IKZF2, Zinc finger protein Helios in Homo sapiens [Q9UKS7]

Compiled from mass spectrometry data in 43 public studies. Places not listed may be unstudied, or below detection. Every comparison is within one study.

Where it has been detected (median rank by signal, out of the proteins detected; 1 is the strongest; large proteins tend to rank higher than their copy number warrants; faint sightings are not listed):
  thymus [rank 530 of 3100 (1 study)]
  RS4;11 cells [rank 1500 of 5800 (1 study)]
  HMy2.C1R cells [rank 1900 of 7700 (1 study)]
  SEM cells [rank 2300 of 8100 (1 study)]
  T-ALL cells [rank 2400 of 7500 (1 study)]
  Jurkat cells [rank 2600 of 6500 (14 studies, middle half 1800 to 3000)]
  umbilical cord blood [rank 1500 of 2200 (1 study)]
  soleus muscle [rank 2500 of 5800 (1 study)]
  KG-1 cells [rank 2800 of 6000 (1 study)]
  KBM-7 cells [rank 3600 of 7500 (1 study)]
  CD4+ T cells [rank 3800 of 7700 (1 study)]
  SD-1 cells [rank 3300 of 5700 (1 study)]
  JJN-3 cells [rank 4200 of 8400 (1 study)]
  EOL-1 cells [rank 3700 of 5900 (1 study)]
  OCI-Ly1 cells [rank 4400 of 7900 (1 study)]
  BT-20 cells [rank 4500 of 8100 (1 study)]
  K562 cells [rank 4800 of 7700 (1 study)]
  NALM-6 cells [rank 5200 of 8100 (1 study)]
  Ewing sarcoma cells [rank 5100 of 7300 (1 study)]
  lymphoma cell lines [rank 5800 of 9100 (1 study)]
  MDA-MB-468 cells [rank 7100 of 11000 (1 study)]

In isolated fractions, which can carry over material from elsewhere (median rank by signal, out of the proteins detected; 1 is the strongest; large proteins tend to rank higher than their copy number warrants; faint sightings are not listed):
  KBM-7 cells, chromatin [rank 820 of 3200 (1 study)]

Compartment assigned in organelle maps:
  nucleus [NCI-H1568 cells, NCI-H2009 cells]

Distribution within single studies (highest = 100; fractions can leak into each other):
  haematopoietic and lymphoid cancer cell lines 100, bone cancer cell lines 75, esophagus cancer cell lines 29, stomach cancer cell lines 19, down to autonomic ganglia cancer cell lines 8
  HCC70 cells 100, MCF7 cells 77, HCC1954 cells 67, HCC1187 cells 59, down to LCC2 cells 42
  BEL-1 cells cell surface 100, SUP-B15 cells cell surface 98, BV-173 cells cell surface 93, SEM cells cell surface 75, down to RS4;11 cells cell surface 22
  RS4;11 cells 100, KG-1 cells 39, SD-1 cells 25, EOL-1 cells 18, down to HL-60 cells 2
  COG-LL-317 cells 100, HPB-ALL cells 92, SUP-B15 cells 91, TANOUE cells 76, down to ALL-PO cells 9
  Jurkat cells 100

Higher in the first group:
  gefitinib (48 h) vs untreated, both with control siRNA — human A431 epidermoid carcinoma cells — 1.6× (n=3)
  gefitinib (48 h) vs untreated, both with BCL6 siRNA — human A431 epidermoid carcinoma cells — 1.4× (n=3)
  EBV infection (2 days) vs uninfected — primary B cells isolated from human peripheral blood and cultured — 3.3× (n=3)
  EBV infection (4 days) vs uninfected — primary B cells isolated from human peripheral blood and cultured — 2.7× (n=3)
  EBV infection (7 days) vs uninfected — primary B cells isolated from human peripheral blood and cultured — 2.3× (n=3)
  EBV infection (14 days) vs uninfected — primary B cells isolated from human peripheral blood and cultured — 2.6× (n=3)
  EBV infection (28 days) vs uninfected — primary B cells isolated from human peripheral blood and cultured — 2.9× (n=3)
  day 17 of differentiation vs day 0 — human induced pluripotent stem cells differentiated into keratinocytes in culture — quantified only in Day 17 (n=5)
  compound T (48 h) vs DMSO — human NCI-H660 cells — 1.5× (n=3)
  EZH2 inhibitor vs DMSO — human OCI-Ly18 diffuse large B cell lymphoma cells — 1.7× (n=4)

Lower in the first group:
  passage 0 vs day 17 of differentiation — human induced pluripotent stem cells differentiated into keratinocytes in culture — 4× (n=5)
  CTCF degradation by IAA (24 h) vs untreated — human SEM B-cell acute lymphoblastic leukemia cells carrying an auxin-inducible degron on CTCF — 1.3× (n=3)
  CTCF degradation by IAA (48 h) vs untreated — human SEM B-cell acute lymphoblastic leukemia cells carrying an auxin-inducible degron on CTCF — 1.4× (n=3)

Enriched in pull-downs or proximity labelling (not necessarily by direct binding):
  MYB ChIP vs IgG ChIP, both DMSO-treated — ChIP pull-downs of crosslinked chromatin from human Jurkat cells — 4.4× (n=4)
  MYB ChIP vs IgG ChIP, both dTAG-treated — ChIP pull-downs of crosslinked chromatin from human Jurkat cells — 3.5× (n=4)

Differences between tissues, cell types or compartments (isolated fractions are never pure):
  nucleus vs cytosol, resting cells — Homo sapiens CD4+ T cells — 5.4× higher (n=3)
  RS4;11 B-ALL cells vs EBV B lymphoblastoid cells — Homo sapiens cell surface — 2.6× lower (n=3)

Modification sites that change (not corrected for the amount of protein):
  S256 phosphorylation (Q9UKS7): 10% serum (10 min) vs untreated — human HaCaT cells — 40× higher (n=4)
  S40 phosphorylation (Q9UKS7): additional 10% serum (10 min) vs untreated — human SU-DHL-4 cells — 1.6× higher (n=4)
  S433 phosphorylation (Q9UKS7): MRTX1257 (24 h) vs DMSO — human NCI-H358 lung cancer cells — 1.4× higher (n=4)
  S433 phosphorylation (Q9UKS7): activation for 15 min vs unstimulated — human Jurkat T cells — 3.4× higher (n=3)
  S433 phosphorylation (Q9UKS7): activation for 6 h vs unstimulated — human Jurkat T cells — 3× higher (n=3)
  S433 phosphorylation (Q9UKS7): activation for 18 h vs unstimulated — human Jurkat T cells — 4.1× higher (n=3)
  S56 phosphorylation (Q9UKS7): MRTX1257 (24 h) vs DMSO — human NCI-H358 lung cancer cells — 1.8× higher (n=4)
  S56 phosphorylation (Q9UKS7): activation for 15 min vs unstimulated — human Jurkat T cells — 3.7× higher (n=3)
  S56 phosphorylation (Q9UKS7): activation for 6 h vs unstimulated — human Jurkat T cells — 3.1× higher (n=3)
  S56 phosphorylation (Q9UKS7): activation for 18 h vs unstimulated — human Jurkat T cells — 4.4× higher (n=3)